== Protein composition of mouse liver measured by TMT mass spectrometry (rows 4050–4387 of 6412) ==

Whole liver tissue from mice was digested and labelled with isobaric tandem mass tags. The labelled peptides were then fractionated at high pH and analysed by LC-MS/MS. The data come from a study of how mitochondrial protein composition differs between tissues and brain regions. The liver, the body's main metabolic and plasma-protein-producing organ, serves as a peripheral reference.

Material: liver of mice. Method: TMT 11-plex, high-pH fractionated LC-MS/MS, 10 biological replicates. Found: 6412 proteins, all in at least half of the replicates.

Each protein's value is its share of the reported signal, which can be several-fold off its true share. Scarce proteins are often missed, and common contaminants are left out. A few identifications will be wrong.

rank,symbol,description,abundance (ppm)
4050,Atf1,Cyclic AMP-dependent transcription factor ATF-1,34
4051,Pde4dip,Myomegalin,34
4052,Pdcd2,"Programmed cell death 2, isoform CRA_b",34
4053,Ddx31,ATP-dependent DNA helicase DDX31,34
4054,H2ac21,Histone H2A type 2-B,34
4055,Chd2,Chromodomain-helicase-DNA-binding protein 2,34
4056,Hras,GTPase HRas,33
4057,Pdp2,MKIAA1348 protein,33
4058,Smyd5,Protein-lysine N-trimethyltransferase SMYD5,33
4059,Csnk1d,"Casein kinase 1, delta, isoform CRA_b",33
4060,Tap1,Transporter 1 ATP-binding cassette sub-family B,33
4061,Upf3b,UPF3 regulator of nonsense transcripts homolog B (yeast),33
4062,Ddx28,Probable ATP-dependent RNA helicase DDX28,33
4063,Golga1,Golgin subfamily A member 1,33
4064,Vps33b,Vacuolar protein sorting-associated protein 33B,33
4065,Hgfac,Uncharacterized protein,33
4066,AI182371,Expressed sequence AI182371,33
4067,Mtfr1,Mitochondrial fission regulator 1,33
4068,Aven,Cell death regulator Aven,33
4069,Slc16a10,Monocarboxylate transporter 10,33
4070,Mtr,Methionine synthase,33
4071,Msi2,RNA-binding protein Musashi homolog 2,33
4072,Arhgef26,Rho guanine nucleotide exchange factor (GEF) 26,33
4073,Prps2,Ribose-phosphate pyrophosphokinase 2,33
4074,Stx7,Syntaxin-7,33
4075,Kpna4,Importin subunit alpha-3,33
4076,Cebpz,CCAAT/enhancer-binding protein zeta,33
4077,Slc12a4,Solute carrier family 12 member 4,33
4078,Srgap2,SLIT-ROBO Rho GTPase-activating protein 2,33
4079,Prxl2b,Prostamide/prostaglandin F synthase,33
4080,Rtf2,Uncharacterized protein,33
4081,Dipk2a,Divergent protein kinase domain 2A,33
4082,Cog8,Conserved oligomeric Golgi complex subunit 8,33
4083,Heatr3,Uncharacterized protein,33
4084,Ensa,Alpha-endosulfine,33
4085,Cox7a2l,"Cytochrome c oxidase subunit 7A2-like, mitochondrial",33
4086,Ubr1,E3 ubiquitin-protein ligase UBR1,33
4087,Lrrc8d,Volume-regulated anion channel subunit LRRC8D,33
4088,Zc3h7b,Zinc finger CCCH type-containing 7B,33
4089,Ccdc167,Coiled-coil domain-containing protein 167,33
4090,Osbpl2,Oxysterol-binding protein,33
4091,Chchd4,Mitochondrial intermembrane space import and assembly protein 40,33
4092,Ube2b,Ubiquitin-conjugating enzyme E2 B,33
4093,Hgh1,Protein HGH1 homolog,33
4094,Bin2,Bridging integrator 2,33
4095,Ptprk,Receptor-type tyrosine-protein phosphatase kappa,33
4096,Ints5,Integrator complex subunit 5,33
4097,Fkbp11,Peptidyl-prolyl cis-trans isomerase FKBP11,32
4098,Enpp4,Bis(5'-adenosyl)-triphosphatase enpp4,32
4099,Ppp1cc,Serine/threonine-protein phosphatase PP1-gamma catalytic subunit,32
4100,Colec12,Collectin-12,32
4101,Me2,"NAD-dependent malic enzyme, mitochondrial",32
4102,Mid1ip1,"Mid1 interacting protein 1 (Gastrulation specific G12-like (Zebrafish)), isoform CRA_b",32
4103,Tbc1d24,TBC1 domain family member 24,32
4104,Chka,Choline kinase alpha,32
4105,Rab22a,Ras-related protein Rab-22A,32
4106,Man1a2,"Mannosyl-oligosaccharide 1,2-alpha-mannosidase IB",32
4107,Arhgap45,Rho GTPase-activating protein 45,32
4108,Serpinb6b,NK13,32
4109,Inpp4a,"Type I inositol 3,4-bisphosphate 4-phosphatase",32
4110,Utp18,U3 small nucleolar RNA-associated protein 18 homolog,32
4111,Sfswap,"Splicing factor, suppressor of white-apricot homolog",32
4112,Arsa,Arylsulfatase A,32
4113,Cygb,Cytoglobin,32
4114,Cc2d1b,Coiled-coil and C2 domain-containing protein 1B,32
4115,Kif2a,Kinesin-like protein,32
4116,Cab39l,Calcium-binding protein 39-like,32
4117,Fam98b,Protein FAM98B,32
4118,Hao2,Uncharacterized protein,32
4119,Dpy30,Protein dpy-30 homolog,32
4120,Lipc,Hepatic triacylglycerol lipase,32
4121,Rpia,Ribose-5-phosphate isomerase,32
4122,F13b,Coagulation factor XIII B chain,32
4123,Lama5,Laminin subunit alpha-5,32
4124,Ctbs,"Chitobiase, di-N-acetyl-, isoform CRA_a",32
4125,Ybx3,Csda protein,32
4126,Chn2,Beta-chimaerin,32
4127,Cd81,CD81 antigen,32
4128,Trafd1,TRAF-type zinc finger domain-containing protein 1,32
4129,Xpo4,Exportin-4,32
4130,Vps4a,Vacuolar protein sorting-associated protein 4A,32
4131,Itm2b,Integral membrane protein 2B,32
4132,Msmo1,Methylsterol monooxygenase 1,32
4133,Rmnd5a,E3 ubiquitin-protein ligase RMND5A,32
4134,Otud7b,OTU domain-containing protein 7B,32
4135,Qrich1,Glutamine-rich protein 1,32
4136,Entpd1,Ectonucleoside triphosphate diphosphohydrolase 1,32
4137,Magix,PDZ domain-containing protein MAGIX,32
4138,Fbln1,Fibulin-1,32
4139,Ddx54,Uncharacterized protein,32
4140,Tacc1,Transforming acidic coiled-coil-containing protein 1,32
4141,Smpdl3a,Cyclic GMP-AMP phosphodiesterase SMPDL3A,31
4142,Vamp8,Vesicle-associated membrane protein 8,31
4143,Ighv1-22,Immunoglobulin heavy variable 1-22,31
4144,Akt1s1,Proline-rich AKT1 substrate 1,31
4145,Bloc1s3,Biogenesis of lysosome-related organelles complex 1 subunit 3,31
4146,Nabp2,SOSS complex subunit B1,31
4147,Myl12a,"Myosin, light chain 12A, regulatory, non-sarcomeric",31
4148,Hsbp1,Heat shock factor-binding protein 1,31
4149,Zbed5,SCAN domain containing 3,31
4150,Agps,Alkylglycerone-phosphate synthase,31
4151,Maged1,MFLJ00163 protein,31
4152,Cops7b,COP9 signalosome complex subunit 7b,31
4153,Prkaa1,5'-AMP-activated protein kinase catalytic subunit alpha-1,31
4154,Elp4,Elongator complex protein 4,31
4155,Prpf38a,Pre-mRNA-splicing factor 38A,31
4156,Kdm1a,Lysine-specific histone demethylase 1A,31
4157,Ano10,Anoctamin-10,31
4158,Q7M0F4,Glutathione S-transferase,31
4159,Skt,Sickle tail protein,31
4160,Depdc7,DEP domain-containing protein 7,31
4161,Mrps33,"MCG4664, isoform CRA_b",31
4162,Commd6,COMM domain containing 6,31
4163,Atp7b,Copper-transporting ATPase 2,31
4164,Rb1cc1,RB1-inducible coiled-coil 1,31
4165,Sema4g,Semaphorin-4G,31
4166,Snupn,Snurportin-1,31
4167,Dgkz,Diacylglycerol kinase,31
4168,Wdr45,WD repeat domain phosphoinositide-interacting protein 4,31
4169,Pqbp1,Polyglutamine-binding protein 1,31
4170,Uqcr10,Cytochrome b-c1 complex subunit 9,31
4171,Ca14,Carbonic anhydrase 14,31
4172,Shank3,SH3 and multiple ankyrin repeat domains protein 3,31
4173,Sts,Steryl-sulfatase,31
4174,Mup7,Major urinary protein 7,31
4175,Tor1b,Torsin-1B,31
4176,Asb13,Ankyrin repeat and SOCS box protein 13,31
4177,Ikbke,Uncharacterized protein,31
4178,Hmgn2,Non-histone chromosomal protein HMG-17,31
4179,Mlst8,Target of rapamycin complex subunit LST8,31
4180,C1qb,Complement C1q subcomponent subunit B,31
4181,Skap2,Src kinase-associated phosphoprotein 2,31
4182,Sumf2,Inactive C-alpha-formylglycine-generating enzyme 2,31
4183,Ndrg1,N-myc downstream regulated gene 1,31
4184,Nr1h4,Bile acid receptor,31
4185,Shroom1,Protein Shroom1,31
4186,Rbms1,"RNA-binding motif, single-stranded-interacting protein 1",31
4187,Mark2,Non-specific serine/threonine protein kinase,31
4188,Pex10,Peroxisome biogenesis factor 10,31
4189,Cyrib,CYFIP-related Rac1 interactor B,30
4190,Secisbp2l,SECIS binding protein 2-like,30
4191,Map1s,Microtubule-associated protein 1S,30
4192,Cbr3,Carbonyl reductase [NADPH] 3,30
4193,Lsm14b,Protein LSM14 homolog B,30
4194,Rnf141,Uncharacterized protein,30
4195,Nrbp1,Uncharacterized protein,30
4196,Noc2l,Nucleolar complex protein 2 homolog,30
4197,Mrps12,Small ribosomal subunit protein uS12m,30
4198,Phgdh,D-3-phosphoglycerate dehydrogenase,30
4199,Micu1,"Calcium uptake protein 1, mitochondrial",30
4200,Rabep2,Uncharacterized protein,30
4201,Pglyrp2,Peptidoglycan recognition protein 2,30
4202,Sos1,Son of sevenless homolog 1,30
4203,Washc3,WASH complex subunit 3,30
4204,Hdgfl3,Hepatoma-derived growth factor-related protein 3,30
4205,Hamp2,Hepcidin-2,30
4206,Fads6,Fatty acid desaturase 6,30
4207,Podxl,Podocalyxin,30
4208,Nhsl3,NHS-like protein 3,30
4209,Dad1,Dolichyl-diphosphooligosaccharide--protein glycosyltransferase subunit DAD1,30
4210,Ablim3,Actin-binding LIM protein 3,30
4211,Rpp40,Ribonuclease P protein subunit p40,30
4212,Hmox1,Heme oxygenase,30
4213,Strbp,Spermatid perinuclear RNA-binding protein,30
4214,Lemd2,LEM domain-containing protein 2,30
4215,Slc30a1,Proton-coupled zinc antiporter SLC30A1,30
4216,Chchd1,Small ribosomal subunit protein mS37,30
4217,Ifitm3,Interferon-induced transmembrane protein 3,30
4218,Ints9,Integrator complex subunit 9,30
4219,Dlgap4,Disks large-associated protein 4,30
4220,Sbno1,Protein strawberry notch homolog 1,30
4221,Noc3l,Nucleolar complex protein 3 homolog,30
4222,Slc22a26,"MCG14908, isoform CRA_b",30
4223,Sqstm1,Sequestosome-1,30
4224,Utp14a,Uncharacterized protein,30
4225,Zfpl1,Zinc finger protein-like 1,30
4226,Sf3b4,Splicing factor 3B subunit 4,30
4227,Abhd12,Lysophosphatidylserine lipase ABHD12,30
4228,Sil1,Nucleotide exchange factor SIL1,30
4229,Coch,Cochlin,30
4230,Ptprc,Receptor-type tyrosine-protein phosphatase C,30
4231,Pex39,Peroxisomal biogenesis factor 39,30
4232,Ogn,Mimecan,30
4233,Plcl2,Inactive phospholipase C-like protein 2,30
4234,Cds2,Phosphatidate cytidylyltransferase 2,30
4235,Dnajc21,DnaJ homolog subfamily C member 21,30
4236,Mrpl53,Large ribosomal subunit protein mL53,30
4237,Hbq1a,Globin d2,30
4238,Tgtp2,T-cell-specific guanine nucleotide triphosphate-binding protein 2,30
4239,Uckl1,Uridine-cytidine kinase-like 1,29
4240,Rabif,Guanine nucleotide exchange factor MSS4,29
4241,Fkbp1a,Peptidyl-prolyl cis-trans isomerase FKBP1A,29
4242,Cwc27,Spliceosome-associated protein CWC27 homolog,29
4243,Nup188,Nucleoporin NUP188,29
4244,Tep1,Telomerase protein component 1,29
4245,Pfdn4,Prefoldin subunit 4,29
4246,3110002H16Rik,Regulator of MON1-CCZ1 complex,29
4247,Dhx32,Putative pre-mRNA-splicing factor ATP-dependent RNA helicase DHX32,29
4248,Trmt1,tRNA (guanine(26)-N(2))-dimethyltransferase,29
4249,Coro2b,Coronin-2B,29
4250,Pomt1,Protein O-mannosyl-transferase 1,29
4251,Frmd8,FERM domain-containing protein 8,29
4252,Ubl4a,Ubiquitin-like protein GDX,29
4253,Cyp2c67,"Cytochrome P450, family 2, subfamily c, polypeptide 67",29
4254,Mepce,7SK snRNA methylphosphate capping enzyme,29
4255,Ca5b,"Carbonic anhydrase 5B, mitochondrial",29
4256,Dr1,Uncharacterized protein,29
4257,Ythdf1,YTH domain-containing family protein 1,29
4258,Dut,Deoxyuridine 5'-triphosphate nucleotidohydrolase,29
4259,Pde4c,"3',5'-cyclic-AMP phosphodiesterase 4C",29
4260,Mrpl14,Large ribosomal subunit protein uL14m,29
4261,Q61649,Alpha-globin mRNA,29
4262,Cdh5,Cadherin-5,29
4263,Asah2,Neutral ceramidase,29
4264,Nrbf2,Nuclear receptor-binding factor 2,29
4265,Atp9b,Phospholipid-transporting ATPase,29
4266,Fryl,FRY-like transcription coactivator,29
4267,Tmem43,Transmembrane protein 43,29
4268,Tgoln1,Trans-Golgi network integral membrane protein 1,29
4269,Abracl,Costars family protein ABRACL,29
4270,Ago1,Protein argonaute-1,29
4271,Lamp1,"Lysosomal membrane glycoprotein 1, isoform CRA_a",29
4272,Itga6,Itga6 protein,29
4273,Maea,E3 ubiquitin-protein transferase MAEA,29
4274,Rbm33,RNA-binding protein 33,29
4275,Gpkow,G-patch domain and KOW motifs-containing protein,29
4276,Ifi30,Gamma-interferon-inducible lysosomal thiol reductase,29
4277,Fabp7,"Fatty acid-binding protein, brain",29
4278,Map3k20,Mitogen-activated protein kinase kinase kinase 20,29
4279,Pip4k2a,Phosphatidylinositol 5-phosphate 4-kinase type-2 alpha,29
4280,Saa4,Serum amyloid A-4 protein,29
4281,Meak7,MTOR-associated protein MEAK7,29
4282,Gmfg,Glia maturation factor gamma,29
4283,Naa20,"N-acetyltransferase 5 (ARD1 homolog, S. cerevisiae), isoform CRA_a",29
4284,Dynlrb1,Dynein light chain roadblock,29
4285,Crp,Pentaxin,29
4286,Cadm1,Cell adhesion molecule 1,29
4287,Prkag2,"Protein kinase, AMP-activated, gamma 2 non-catalytic subunit, isoform CRA_c",29
4288,Fbn1,Mutant fibrillin-1,29
4289,Cda,Cytidine deaminase,28
4290,Adam23,Disintegrin and metalloproteinase domain-containing protein 23,28
4291,Snx15,Sorting nexin-15,28
4292,B4galt1,"Beta-1,4-galactosyltransferase 1",28
4293,Exosc9,Exosc9 protein,28
4294,Riok2,Serine/threonine-protein kinase RIO2,28
4295,Dmac2,Distal membrane-arm assembly complex protein 2,28
4296,Poglut1,Protein O-glucosyltransferase 1,28
4297,Adprh,"ADP-ribosylarginine hydrolase, isoform CRA_a",28
4298,Ddx51,ATP-dependent RNA helicase DDX51,28
4299,Mre11a,"Meiotic recombination 11 homolog A (S. cerevisiae), isoform CRA_c",28
4300,Dmtn,Dematin,28
4301,Tnpo2,Transportin-2,28
4302,Igf1,Insulin-like growth factor I,28
4303,Eml1,Echinoderm microtubule-associated protein-like 1,28
4304,ND4,NADH-ubiquinone oxidoreductase chain 4,28
4305,Otud6b,OTU domain-containing protein 6B,28
4306,Vps52,Vacuolar protein sorting 52,28
4307,Bysl,Bystin,28
4308,Bsdc1,BSD domain-containing protein 1,28
4309,Lyve1,Lymphatic vessel endothelial hyaluronic acid receptor 1,28
4310,Abtb2,Uncharacterized protein,28
4311,N4bp2l1,NEDD4-binding protein 2-like 1,28
4312,Abcb1a,ATP-dependent translocase ABCB1,28
4313,Dpf2,Zinc finger protein ubi-d4,28
4314,Zc3h4,Zinc finger CCCH domain-containing protein 4,28
4315,Gatd1,Glutamine amidotransferase-like class 1 domain-containing protein 1,28
4316,Unc119b,Protein unc-119 homolog B,28
4317,Tomm20,Mitochondrial import receptor subunit TOM20 homolog,28
4318,Ttc19,"Tetratricopeptide repeat protein 19, mitochondrial",28
4319,Aif1,Allograft inflammatory factor 1,28
4320,Phka1,Phosphorylase b kinase regulatory subunit,28
4321,Mrpl32,Large ribosomal subunit protein bL32m,28
4322,Fastkd5,"FAST kinase domain-containing protein 5, mitochondrial",28
4323,Trappc2l,Trafficking protein particle complex subunit 2-like protein,28
4324,Pex26,Peroxisome assembly protein 26,28
4325,Txndc9,Thioredoxin domain-containing protein 9,28
4326,Ptbp2,Polypyrimidine tract-binding protein 2,28
4327,Apof,Apolipoprotein F,28
4328,Rfk,Riboflavin kinase,28
4329,Dpp8,Dipeptidyl peptidase 8,28
4330,Hmgn1,Non-histone chromosomal protein HMG-14,28
4331,Nop9,Uncharacterized protein,28
4332,Arl5a,ADP-ribosylation factor-like protein 5A,28
4333,Ctso,Cathepsin O,28
4334,Agpat5,Uncharacterized protein,28
4335,Dock4,Dedicator of cytokinesis protein 4,28
4336,Hk3,Uncharacterized protein,28
4337,Atg2b,Autophagy-related protein 2 homolog B,28
4338,Stxbp6,Syntaxin-binding protein 6,28
4339,Minpp1,Multiple inositol polyphosphate phosphatase 1,28
4340,Rbmx,"RNA-binding motif protein, X chromosome",27
4341,Eif4e2,Eukaryotic translation initiation factor 4E type 2,27
4342,Gtpbp10,GTP-binding protein 10,27
4343,Fer,Tyrosine-protein kinase Fer,27
4344,Kcmf1,E3 ubiquitin-protein ligase KCMF1,27
4345,Usp25,Ubiquitin carboxyl-terminal hydrolase 25,27
4346,Dido1,Death-inducer obliterator 1,27
4347,Smap,Small acidic protein,27
4348,Rbx1,E3 ubiquitin-protein ligase RBX1,27
4349,March5,"MCG13921, isoform CRA_b",27
4350,Actr1b,Beta-centractin,27
4351,Ralgapb,B230339M05Rik protein,27
4352,Vps28,Vacuolar protein sorting-associated protein 28 homolog,27
4353,Dock5,Dedicator of cytokinesis protein 5,27
4354,Trub1,Pseudouridylate synthase TRUB1,27
4355,Qsox1,Sulfhydryl oxidase 1,27
4356,Tbl3,Transducin beta-like protein 3,27
4357,Sdhd,"Succinate dehydrogenase [ubiquinone] cytochrome b small subunit, mitochondrial",27
4358,Fmnl3,Formin-like protein 3,27
4359,Morf4l1,Mortality factor 4-like protein 1,27
4360,Ctcf,Transcriptional repressor CTCF,27
4361,Wdr20,"MCG14935, isoform CRA_a",27
4362,Gnl2,Nucleolar GTP-binding protein 2,27
4363,Xrcc1,DNA repair protein XRCC1,27
4364,Trmt1l,"RIKEN cDNA 1190005F20, isoform CRA_a",27
4365,Rnf113a2,Ring finger protein 113A2,27
4366,Anapc7,Anaphase-promoting complex subunit 7,27
4367,Heatr5a,HEAT repeat-containing protein 5A,27
4368,Alg13,UDP-N-acetylglucosamine transferase subunit ALG13,27
4369,Ggh,Gamma-glutamyl hydrolase,27
4370,Comtd1,Catechol O-methyltransferase domain-containing protein 1,27
4371,Pin4,Peptidyl-prolyl cis-trans isomerase NIMA-interacting 4,27
4372,Bfar,Bifunctional apoptosis regulator,27
4373,Alkbh5,RNA demethylase ALKBH5,27
4374,Rbbp5,Retinoblastoma-binding protein 5,27
4375,Ccdc43,Coiled-coil domain-containing protein 43,27
4376,Vps50,Syndetin,27
4377,Slc25a51,Solute carrier family 25 member 51,27
4378,Ctps1,CTP synthase 1,27
4379,Kctd21,BTB/POZ domain-containing protein KCTD21,27
4380,Ccnl1,Cyclin-L1,27
4381,Rasa3,Uncharacterized protein,27
4382,Fdx2,"Ferredoxin-2, mitochondrial",27
4383,Trim56,E3 ubiquitin-protein ligase TRIM56,27
4384,Trrap,Transformation/transcription domain-associated protein,27
4385,Apoc2,Apolipoprotein C-II,27
4386,Luzp1,Leucine zipper protein 1,27
4387,Dock9,Dedicator of cytokinesis protein 9,27